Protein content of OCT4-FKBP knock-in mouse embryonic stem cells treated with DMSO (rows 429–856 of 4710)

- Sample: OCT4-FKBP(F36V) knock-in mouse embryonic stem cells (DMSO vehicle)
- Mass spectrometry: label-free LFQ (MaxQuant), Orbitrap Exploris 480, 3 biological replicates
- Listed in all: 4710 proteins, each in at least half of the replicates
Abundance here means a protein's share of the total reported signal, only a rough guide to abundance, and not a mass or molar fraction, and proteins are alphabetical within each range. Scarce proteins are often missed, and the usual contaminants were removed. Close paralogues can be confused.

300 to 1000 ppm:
Acat2; Afg2a; Ahsa1; Amt; Aprt; Arf5; Arid1b; Atic; Atp1a1; Atp5f1e; Atxn10; Bax; Bcap31; Bicra.
Bsg; Btf3; Bub3; Bzw2; Cap1; Capzb; Cbx5; Cdc27; Cdca5; Cdk1; Cdk12; Cdv3; Chd4; Chtop.
Cnn3; Cox4i1; Cox5a; Crocc; Csnk2a1; Ctnna1; Cyb5r3; Cyc1; Cycs; Ddb1; Ddt; Ddx17; Dhx15; Dhx9.
Dnaja2; Dnajc8; Dtymk; Dus2; Dync1h1; Ech1; Edf1; Eftud2; Eif2a; Eif3b; Eif3d; Eif3f; Eif3g; Eif3k.
Eif3l; Eif4a3; Eif4e; Eif4g1; Eif4h; Eloc; Eprs1; Etfa; Ewsr1; Fen1; Fxr1; Ganab; Gart; Get3.
Glo1; Glud1; Gmps; Gnai2; Got1; Grpel1; Gspt1; Gsr; Gtpbp4; Hadh; Hmgn1; Hnrnpa0; Hprt1; Hsph1.
Hyou1; Hypk; Iars1; Idh3a; Igf2r; Ilf3; Khdrbs1; Kpna2; Kyat3; Lyar; Mapre1; Mapre2; Mesd; Mif.
Msh2; Msh6; Mtch2; Myl6; Naa50; Nap1l1; Nars1; Nedd4; Nedd8; Nifk; Nolc1; Nop58; Npepps; Nsfl1c.
Nsun2; Nup85; Nup93; Ola1; Pdha1; Pdhb; Pdia6; Pfkp; Plec; Plekhh1; Ppa1; Ppid; Ppp2cb; Prep.
Prmt1; Prpf19; Prps1; Psma3; Psma4; Psma6; Psmb2; Psmb5; Psmb6; Psmb7; Psmc1; Psmc3; Psmc5; Psmd1.
Psmd11; Psmd12; Psmd13; Psmd4; Psmd6; Psmd7; Rab8a; Rad23b; Raly; Rap1b; Rbm14; Rbm25; Rbm3; Rcc1.
Recql5; Rhoa; Rpl22l1; Rpl38; Rpl7l1; Rpn2; Rrm1; Rsl1d1; Rtcb; Rtn3; Rtn4; Ruvbl1; Ruvbl2; S100a11.
Sae1; Sap18; Sec61b; Serpinh1; Sf3a3; Sf3b3; Smarca5; Snd1; Snrnp70; Snx3; Sptbn1; Srsf5; Ssb; Stmn2.
Strap; Supt16h; Tars1; Tecr; Thrap3; Tigar; Tma7; Tmsb10; Tomm40; Top2a; Tpr; Trap1; U2af1; Ube2i.
Ube2v2; Ubr2; Vapa; Vars1; Xpo1; Yars1; Ybx3.

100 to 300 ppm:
Abcf1; Abcf2; Acin1; Actl6a; Adsl; Ak2; Akr1b1; Aldh18a1; Aldh2; Aldh7a1; Aldh9a1; Alpl; Ap2b1; Ap2m1.
Api5; Arf4; Arglu1; Arpc1b; Atg7; Atox1; Atp1b1; Atp5if1; Atp5mj; Atp6v1a; Bcat2; Blvrb; Cad; Cand1.
Capza2; Carm1; Cars1; Casp3; Cdc37; Cdc42; Celf1; Chchd2; Chchd3; Chordc1; Ciapin1; Clic4; Clta; Coq6.
Coro1b; Coro1c; Cox6c; Ctbp2; Ctnnb1; Ctsb; Cyb5a; Dazap1; Ddost; Ddx19a; Ddx39b; Ddx3y; Dkc1; Dld.
Dnajc7; Dnmt1; Dpp3; Dppa5a/Dppa5b; Eif2b2; Eif3e; Eif3j1/Eif3j2; Eif6; Elob; Etf1; Farsa; Farsb; Fh; Flnb.
Ftsj3; Gcat; Glg1; Glrx3; Gnl3; Hcfc1; Hebp1; Hells; Hmgcs1; Hmgn2; Hnrnph1; Idi1; Ifitm3; Igf2bp3.
Ints7; Ipo7; Iqgap1; Isyna1; Jpt2; Kdm6b; Kpna4; L1td1; Lamp1; Lars1; Lasp1; Lig1; Lrrc59; Lsm4.
Luc7l; Mad2l1; Magoh/Magohb; Mapk1; Mars1; Mov10; Msn; Mta2; Mthfd1l; Mthfd2; Mydgf; Naa10; Naa15; Ndufa4.
Ndufv1; Nmt1; Nob1; Nol9; Nop16; Npm3; Nucks1; Nudcd2; Nudt21; Oat; Odf2l; Otub1; Pabpn1; Pcnp.
Pdap1; Pdlim1; Pelo; Pes1; Pfas; Pfdn2; Pfkl; Pnp; Ppm1g; Ppp1cc; Ppp1r2; Prdx6; Prkcsh; Prpf40a.
Prpf8; Psmb3; Psmc6; Psmd14; Psmd3; Psmd8; Ptgr1; Pycr2; Rab10; Rab11b/Rab11a; Rab14; Rabep1; Rac1/Rac2; Ranbp2.
Rars1; Rbm17; Rbm39; Rbx1; Rdh11; Rdx; Rpa1; Rrbp1; Sars1; Sbds; Sdhb; Septin11; Septin2; Septin7.
Serf2; Sf1; Sf3a1; Sf3a2; Sf3b1; Slc12a6; Slc16a1; Slc25a1; Slc25a13; Slc39a10; Slc7a5; Slirp; Smarcc1; Smc1a.
Smc2; Snrnp40; Snrpa1; Snrpc; Sod2; Spr; Sptan1; Srrm1; Srrm2; Srsf10; Ssbp1; Ssrp1; Suclg1; Suclg2.
Tcea1; Tcof1; Tfrc; Tmpo; Tnpo1; Tomm20; Tomm34; Top1; Trir; Trnt1; Ttn; Txnrd1; U2surp; Ubtf.
Uchl3; Umps; Uqcr10; Uqcrfs1; Vapb; Vasp; Vcl; Vps35; Vrk1; Wdr43; Wdr5; Wdr77; Xpo5; Xrn2.
Zc3h6.